GLO5 (Glycolate oxidase 3) in Arabidopsis thaliana

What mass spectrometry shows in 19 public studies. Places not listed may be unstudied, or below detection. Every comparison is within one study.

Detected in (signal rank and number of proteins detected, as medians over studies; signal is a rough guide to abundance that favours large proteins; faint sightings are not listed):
- seed | no. 750 of 7800 (1 study)
- root | no. 960 of 5700 (6 studies, 510 to 3300)
- cell suspension culture | no. 1100 of 4800 (1 study)
- cultured cells | no. 1600 of 3500 (3 studies, 1300 to 1800)
- shoot | no. 2300 of 5000 (2 studies, 1100 to 3600)
- seedling | no. 2600 of 5100 (4 studies, 520 to 3400)

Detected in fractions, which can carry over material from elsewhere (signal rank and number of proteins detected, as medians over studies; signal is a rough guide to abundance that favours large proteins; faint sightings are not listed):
- cell suspension culture, soluble fraction | no. 1400 of 6000 (1 study)

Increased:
- 24 h white light vs 0 h (etiolated) [whole seedlings of Arabidopsis thaliana Col-0 grown 3 days in the dark]: 2.9× (n=3)
- 48 h white light vs 0 h (etiolated) [whole seedlings of Arabidopsis thaliana Col-0 grown 3 days in the dark]: 4.7× (n=3)
- 72 h white light vs 0 h (etiolated) [whole seedlings of Arabidopsis thaliana Col-0 grown 3 days in the dark]: 5.9× (n=3)
- 96 h white light vs 0 h (etiolated) [whole seedlings of Arabidopsis thaliana Col-0 grown 3 days in the dark]: 5.9× (n=3)
- nitrogen starvation vs control with nitrogen [Arabidopsis thaliana Col-0 plants]: 3× (n=4)
- nitrogen starvation vs control with nitrogen, in atg5 knockout [Arabidopsis thaliana plants]: 2.6× (n=4)
- nitrogen starvation vs control with nitrogen, in atg7 knockout [Arabidopsis thaliana plants]: 3.5× (n=4)
- nitrogen starvation vs control with nitrogen, in atg8 nine-gene mutant [Arabidopsis thaliana plants]: 2.8× (n=4)

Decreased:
- phosphate vs phosphate-starved [Arabidopsis thaliana suspension cell cultures]: 2.2× (n=4)
- 10 mM KNO3 vs 1 mM KNO3, in nlp7 mutant [roots of 11-day-old Arabidopsis thaliana seedlings]: 1.6× (n=4)
- 10 mM KNO3 vs 1 mM KNO3, in anac mutant [roots of 11-day-old Arabidopsis thaliana seedlings]: 1.8× (n=3)
- proUBQ10::sfGFP-MfnG (OMY-producing) vs wild type [shoots of 14-day-old Arabidopsis thaliana seedlings grown on MS Gelzan plates]: 2.8× (n=3)

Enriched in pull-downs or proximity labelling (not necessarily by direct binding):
- MTF BirA mitochondrial pull-down vs wild-type control pull-down [streptavidin pull-downs of mitochondria from Arabidopsis thaliana root cell cultures]: 2.7× (n=3)
- mRACE pull-down of MTF-labelled mitochondria vs wild-type negative control, root cultures [mRACE affinity purifications from Arabidopsis thaliana root cultures]: 3× (n=3)